Title: sodB Superoxide dismutase [Fe], Bordetella pertussis

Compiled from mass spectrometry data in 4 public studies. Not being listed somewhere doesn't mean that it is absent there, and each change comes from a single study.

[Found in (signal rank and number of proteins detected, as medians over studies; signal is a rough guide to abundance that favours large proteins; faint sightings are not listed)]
- cultured cells | no. 22 of 1500 (4 studies, 15 to 54)

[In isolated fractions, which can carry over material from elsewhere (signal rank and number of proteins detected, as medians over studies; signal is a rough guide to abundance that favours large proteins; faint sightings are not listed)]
- cultured cells, culture medium | no. 47 of 710 (1 study)

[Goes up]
- hfq deletion vs wild type, both in iron-depleted medium — Bordetella pertussis Tohama I cultured in Steiner-Scholte medium — 1.7-fold (n=4)

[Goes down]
- iron-depleted vs iron-replete medium, wild type — Bordetella pertussis Tohama I cultured in Steiner-Scholte medium — 3.5-fold (n=4)
- iron-depleted vs iron-replete medium, hfq mutant — Bordetella pertussis Tohama I cultured in Steiner-Scholte medium — 2.2-fold (n=4)